== Uncharacterized protein (E1C0V8), Gallus gallus ==

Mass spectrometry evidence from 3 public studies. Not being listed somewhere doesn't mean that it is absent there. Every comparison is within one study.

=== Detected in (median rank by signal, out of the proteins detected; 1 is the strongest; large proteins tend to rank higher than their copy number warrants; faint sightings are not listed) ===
* chondrogenic micromass culture; #2500 of 5900 (1 study)
* bursa of Fabricius (Gallus gallus with Reticuloendotheliosis virus); #3700 of 5600 (1 study)

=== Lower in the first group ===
* day 6 vs day 1 of chondrogenic culture, in chondrogenic micromass cultures from chicken embryonic limb bud chondroprogenitor cells: 1.9x (n=3)

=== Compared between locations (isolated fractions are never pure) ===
* migrasomes (collagen) vs cell body, in Gallus gallus embryo cells: 1.4x lower (n=3)
* migrasomes (trypsin) vs cell body, in Gallus gallus embryo cells: 1.4x lower (n=2)